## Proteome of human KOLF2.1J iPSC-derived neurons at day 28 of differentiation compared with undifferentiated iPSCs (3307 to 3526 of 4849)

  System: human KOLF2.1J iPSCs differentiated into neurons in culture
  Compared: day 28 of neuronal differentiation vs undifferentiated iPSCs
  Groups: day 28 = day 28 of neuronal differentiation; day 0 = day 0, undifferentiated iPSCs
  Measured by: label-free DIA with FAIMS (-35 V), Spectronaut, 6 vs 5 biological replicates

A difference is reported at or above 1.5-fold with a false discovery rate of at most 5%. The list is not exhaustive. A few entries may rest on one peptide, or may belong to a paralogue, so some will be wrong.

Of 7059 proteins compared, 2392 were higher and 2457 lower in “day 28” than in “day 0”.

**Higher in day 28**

| Gene | Fold change | Replicates agreeing |
| --- | --- | --- |
| KDM1B | 2.5-fold | 6/6 |
| PPCS | 2.5-fold | 6/6 |
| HSD17B8 | 2.5-fold | 5/5 |
| GATM | 2.5-fold | 6/6 |
| SNAPIN | 2.5-fold | 5/5 |
| DYRK1A | 2.5-fold | 6/6 |
| GRAMD4 | 2.5-fold | 5/5 |
| WNK2 | 2.5-fold | 6/6 |
| NOL4L | 2.5-fold | 6/6 |
| MAPK3 | 2.5-fold | 6/6 |
| IARS2 | 2.5-fold | 6/6 |
| H7C0C1 | 2.5-fold | 6/6 |
| CRISPLD1 | 2.5-fold | 6/6 |
| PIN1 | 2.5-fold | 6/6 |
| TP53I11 | 2.5-fold | 6/6 |
| FHIP1B | 2.5-fold | 6/6 |
| SUSD2 | 2.5-fold | 6/6 |
| UBE2J1 | 2.5-fold | 6/6 |
| ANKLE2 | 2.5-fold | 5/6 |
| RMND1 | 2.5-fold | 6/6 |
| CYB5R3 | 2.5-fold | 6/6 |
| OGDHL | 2.5-fold | 6/6 |
| MYH4 | 2.5-fold | 2/2 |
| CHMP5 | 2.5-fold | 6/6 |
| SCAI | 2.5-fold | 6/6 |
| LRRC49 | 2.5-fold | 5/5 |
| MARCKS | 2.5-fold | 6/6 |
| RTL9 | 2.5-fold | 6/6 |
| ATP5PO | 2.5-fold | 6/6 |
| KBTBD6 | 2.5-fold | 6/6 |
| MPDU1 | 2.5-fold | 6/6 |
| NDUFB5 | 2.5-fold | 6/6 |
| DYNLL1/DYNLL2 | 2.4-fold | 6/6 |
| YIPF5 | 2.4-fold | 6/6 |
| JAM3 | 2.4-fold | 6/6 |
| SDK1 | 2.4-fold | 6/6 |
| ZEB2 | 2.4-fold | 6/6 |
| RAB6A | 2.4-fold | 6/6 |
| NDUFV2 | 2.4-fold | 6/6 |
| PREB | 2.4-fold | 6/6 |
| CCDC51 | 2.4-fold | 6/6 |
| NDUFA7 | 2.4-fold | 6/6 |
| GIT1 | 2.4-fold | 6/6 |
| RBBP9 | 2.4-fold | 6/6 |
| RUSF1 | 2.4-fold | 5/6 |
| FLOT1 | 2.4-fold | 6/6 |
| ACVR2A | 2.4-fold | 6/6 |
| KLHL3 | 2.4-fold | 6/6 |
| SHISA2 | 2.4-fold | 6/6 |
| HINT2 | 2.4-fold | 6/6 |
| THY1 | 2.4-fold | 6/6 |
| NLN | 2.4-fold | 6/6 |
| RAB5C | 2.4-fold | 6/6 |
| GNAL | 2.4-fold | 6/6 |
| TSC22D1 | 2.4-fold | 6/6 |
| TMEM120B | 2.4-fold | 6/6 |
| MAP3K20 | 2.4-fold | 5/5 |
| SMAP1 | 2.4-fold | 6/6 |
| RCBTB2 | 2.4-fold | 3/3 |
| HNRNPUL2 | 2.4-fold | 6/6 |
| BPNT1 | 2.4-fold | 6/6 |
| TBCB | 2.4-fold | 6/6 |
| BRI3 | 2.4-fold | 6/6 |
| PPP2R5D | 2.4-fold | 6/6 |
| B4DLN1 | 2.4-fold | 6/6 |
| DGAT1 | 2.4-fold | 6/6 |
| GBA1 | 2.4-fold | 6/6 |
| TES | 2.4-fold | 6/6 |
| MTMR9 | 2.4-fold | 6/6 |
| NCKAP1 | 2.4-fold | 6/6 |
| HDHD3 | 2.4-fold | 6/6 |
| GREB1 | 2.4-fold | 6/6 |
| CENPV | 2.4-fold | 6/6 |
| MDH1 | 2.4-fold | 6/6 |
| PRKAA1 | 2.4-fold | 6/6 |
| CTBP1 | 2.4-fold | 6/6 |
| SLC39A10 | 2.4-fold | 6/6 |
| VAPB | 2.4-fold | 6/6 |
| EVL | 2.4-fold | 6/6 |
| CCDC50 | 2.4-fold | 6/6 |
| TBCEL | 2.4-fold | 6/6 |
| SLC36A4 | 2.4-fold | 4/4 |
| ARPC2 | 2.4-fold | 6/6 |
| DGKA | 2.4-fold | 6/6 |
| PLCXD3 | 2.3-fold | 6/6 |
| OXSR1 | 2.3-fold | 6/6 |
| CYB5B | 2.3-fold | 6/6 |
| PEX16 | 2.3-fold | 5/6 |
| LSS | 2.3-fold | 6/6 |
| GRB2 | 2.3-fold | 6/6 |
| PIGK | 2.3-fold | 6/6 |
| BLTP1 | 2.3-fold | 6/6 |
| THNSL1 | 2.3-fold | 6/6 |
| TADA2B | 2.3-fold | 6/6 |
| CSK | 2.3-fold | 6/6 |
| HS6ST2 | 2.3-fold | 4/4 |
| ACAD8 | 2.3-fold | 6/6 |
| ATP5F1C | 2.3-fold | 6/6 |
| CAPZA2 | 2.3-fold | 6/6 |
| SLC25A13 | 2.3-fold | 6/6 |
| ULK3 | 2.3-fold | 6/6 |
| H1-4 | 2.3-fold | 6/6 |
| SORBS1 | 2.3-fold | 6/6 |
| NIPSNAP2 | 2.3-fold | 6/6 |
| TECPR2 | 2.3-fold | 6/6 |
| MTHFR | 2.3-fold | 5/5 |
| VKORC1L1 | 2.3-fold | 6/6 |
| RAP1GAP2 | 2.3-fold | 6/6 |
| ANK1 | 2.3-fold | 6/6 |
| BPHL | 2.3-fold | 6/6 |

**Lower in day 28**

| Gene name | Fold change | Replicates agreeing |
| --- | --- | --- |
| NUCB1 | 2.2-fold | 5/5 |
| POM121 | 2.2-fold | 6/6 |
| PPIG | 2.2-fold | 6/6 |
| ZC3H18 | 2.2-fold | 6/6 |
| OARD1 | 2.2-fold | 6/6 |
| TRMT2A | 2.2-fold | 6/6 |
| HIGD1A | 2.2-fold | 6/6 |
| RAPGEF6 | 2.2-fold | 6/6 |
| CALU | 2.2-fold | 6/6 |
| HTATSF1 | 2.2-fold | 6/6 |
| TARS1 | 2.2-fold | 6/6 |
| MED15 | 2.2-fold | 4/4 |
| GSTCD | 2.2-fold | 6/6 |
| LIMD2 | 2.2-fold | 3/3 |
| PEAK1 | 2.2-fold | 6/6 |
| RRP1 | 2.2-fold | 6/6 |
| RPP30 | 2.2-fold | 6/6 |
| NUDT4 | 2.2-fold | 6/6 |
| H1-3 | 2.2-fold | 6/6 |
| VRK1 | 2.2-fold | 6/6 |
| HPS6 | 2.2-fold | 6/6 |
| COPE | 2.2-fold | 6/6 |
| CCDC6 | 2.2-fold | 6/6 |
| YES1 | 2.2-fold | 5/5 |
| XPC | 2.2-fold | 6/6 |
| FAR2 | 2.2-fold | 6/6 |
| VSNL1 | 2.2-fold | 6/6 |
| CDK11B | 2.2-fold | 6/6 |
| SETD1A | 2.2-fold | 6/6 |
| PYCR2 | 2.2-fold | 6/6 |
| WTAP | 2.2-fold | 5/5 |
| ATXN7L3 | 2.2-fold | 6/6 |
| UBAP2L | 2.2-fold | 6/6 |
| CAAP1 | 2.2-fold | 5/5 |
| PWWP2A | 2.2-fold | 6/6 |
| MED25 | 2.2-fold | 6/6 |
| PARVA | 2.2-fold | 6/6 |
| CDC5L | 2.2-fold | 6/6 |
| MLF2 | 2.2-fold | 6/6 |
| FIZ1 | 2.2-fold | 4/4 |
| FERMT2 | 2.2-fold | 6/6 |
| RPL35 | 2.2-fold | 6/6 |
| KRTCAP2 | 2.2-fold | 6/6 |
| PRPF39 | 2.2-fold | 6/6 |
| DDX3X | 2.2-fold | 6/6 |
| ZNF592 | 2.2-fold | 4/4 |
| METTL15 | 2.2-fold | 6/6 |
| COPS7A | 2.2-fold | 5/5 |
| EIF1B | 2.2-fold | 6/6 |
| PIP4K2C | 2.2-fold | 6/6 |
| CACYBP | 2.2-fold | 6/6 |
| CHKA | 2.2-fold | 6/6 |
| SH3D19 | 2.2-fold | 2/2 |
| PIGG | 2.2-fold | 6/6 |
| LAMP1 | 2.2-fold | 6/6 |
| HSDL2 | 2.2-fold | 4/5 |
| USF1 | 2.2-fold | 6/6 |
| ATXN2L | 2.2-fold | 6/6 |
| GRB10 | 2.2-fold | 6/6 |
| STAT5B | 2.2-fold | 6/6 |
| ZNF532 | 2.2-fold | 6/6 |
| STXBP3 | 2.2-fold | 6/6 |
| TSNAX | 2.2-fold | 6/6 |
| SUZ12 | 2.2-fold | 6/6 |
| SETD3 | 2.2-fold | 6/6 |
| TMEM209 | 2.2-fold | 6/6 |
| GTF3C2 | 2.2-fold | 6/6 |
| SSB | 2.1-fold | 6/6 |
| OCIAD1 | 2.1-fold | 5/5 |
| RTRAF | 2.1-fold | 6/6 |
| AGO2 | 2.1-fold | 6/6 |
| MTCL1 | 2.1-fold | 3/3 |
| COMMD6 | 2.1-fold | 4/4 |
| DDOST | 2.1-fold | 6/6 |
| MCM3AP | 2.1-fold | 6/6 |
| PAPSS1 | 2.1-fold | 6/6 |
| CBX1 | 2.1-fold | 5/5 |
| ILF3 | 2.1-fold | 6/6 |
| TDRD3 | 2.1-fold | 6/6 |
| MRPL19 | 2.1-fold | 6/6 |
| NUP98 | 2.1-fold | 6/6 |
| GART | 2.1-fold | 6/6 |
| ECE1 | 2.1-fold | 6/6 |
| ACTR8 | 2.1-fold | 6/6 |
| PYGO2 | 2.1-fold | 5/5 |
| PCMTD2 | 2.1-fold | 5/5 |
| MIER1 | 2.1-fold | 2/2 |
| GTF2H4 | 2.1-fold | 6/6 |
| TAF12 | 2.1-fold | 2/2 |
| ZNF207 | 2.1-fold | 6/6 |
| MDK | 2.1-fold | 6/6 |
| USP34 | 2.1-fold | 6/6 |
| SMYD5 | 2.1-fold | 6/6 |
| NUDCD1 | 2.1-fold | 6/6 |
| SND1 | 2.1-fold | 6/6 |
| ABCA1 | 2.1-fold | 6/6 |
| EDF1 | 2.1-fold | 6/6 |
| ANAPC4 | 2.1-fold | 6/6 |
| NUDT5 | 2.1-fold | 6/6 |
| SENP3 | 2.1-fold | 6/6 |
| COIL | 2.1-fold | 6/6 |
| PNISR | 2.1-fold | 5/5 |
| IFNGR1 | 2.1-fold | 3/3 |
| MYO1D | 2.1-fold | 4/4 |
| GPT2 | 2.1-fold | 6/6 |
| GTF2F2 | 2.1-fold | 6/6 |
| TPT1 | 2.1-fold | 6/6 |
| CXXC5 | 2.1-fold | 2/2 |
| WASF2 | 2.1-fold | 6/6 |
| RIOK1 | 2.1-fold | 6/6 |